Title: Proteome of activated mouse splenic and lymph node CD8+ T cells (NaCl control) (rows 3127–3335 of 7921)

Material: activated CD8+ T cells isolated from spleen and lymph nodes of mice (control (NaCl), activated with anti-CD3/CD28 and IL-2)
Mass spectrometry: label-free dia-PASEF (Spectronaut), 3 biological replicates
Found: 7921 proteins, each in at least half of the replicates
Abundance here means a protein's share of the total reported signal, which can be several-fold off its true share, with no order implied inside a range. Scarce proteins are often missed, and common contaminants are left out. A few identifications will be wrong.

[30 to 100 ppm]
Aagab
Adnp
Ago1
Ak4
Alg5
Anapc4
Anapc7
Ap3d1
Armt1
Atg4b
Atl3
Atpaf2
Atxn1
Bckdk
Bcl11b
Brd3
Bri3bp
Camk2d
Ccdc12
Cdc27
Chd1
Chmp1b1
Chtf18
Cisd2
Ciz1
Clasp2
Cnot11
Cnot7
Coa3
Coa6
Coq9
Coro1b
Cox19
Cul5
Cyth1
Dffa
Dnajc11
Dpm1
Dtymk
Dusp4
Dvl2
Dync1li2
Ebp
Eif4a2
Eif4ebp2
Elp1
Elp5
Emc8
Etnk1
Exoc3
Fam136a
Fosl2
Foxo1
Fyn
Gabarapl1
Gbf1
Gimap8
Gk
Glod5
Gltp
Gm20498
Gm20671
Gmppa
Golga3
Gpsm3
Gss
Gtf3c1
H2-T23
Haus7
Hdhd2
Hscb
Ikbkg
Ints11
Ints7
Irf2
Ivns1abp
Kbtbd11
Kdm2a
Kdm2b
Kif23
Kntc1
Ktn1
Lgals9
Lipa
LOC72520
Lrba
Lrp8
Lsm14b
Maip1
Mapkapk2
Mccc1
Med15
Med22
Men1
Mettl3
Mlh1
Mmut
Mocs3
Morf4l2
Mrpl17
Mrpl30
Nabp2
Nacc1
Nanp
Naxe
Ncapd3
Ndufb9
Nfkbia
Nit1
Nkap
Nkrf
Nol10
Nsdhl
Nsmce2
Nudt2
Nufip1
Ociad1
Opa1
Osbp
Osbpl11
Osbpl8
Paat
Papolg
Pcf11
Pdcd1
Pepd
Pfkm
Phf10
Phrf1
Pip4k2a
Plcl2
Pnisr
Polr2g
Ppfia1
Ppil2
Ppip5k2
Prkaca
Prkacb
Prkag1
Ptprcap
Pus3
Q9D7E4 (UPF0449 protein C19orf25 homolog)
Rab9a
Rad51
Ralbp1
Ranbp9
Rbms1
Rnf126
Rock2
Rpf1
Rps29
Rps6ka1
Rsrc1
Samm50
Sbf1
Scrib
Sec16a
Selenoh
Setd6
Shoc2
Ska3
Smc5
Smg9
Snupn
Snx27
Sp2
Sra1
Srbd1
Stau1
Stk38
Stub1
Stxbp3
Syap1
Tada1
Taok3
Tcf25
Tcf7
Telo2
Timm10
Timm17b
Tmem165
Tmx3
Tnip1
Tomm40
Tomm5
Traf6
Triap1
Trip11
Trmu
Trpv2
Ttc5
Txndc9
Uap1l1
Ube2f
Ube2g2
Ubxn4
Ugdh
Uhrf2
Upf2
Uqcrh
Uri1
Usp24
Utrn
Vapb
Vps13a
Ydjc
Ythdc1
Zfp280d
Znf800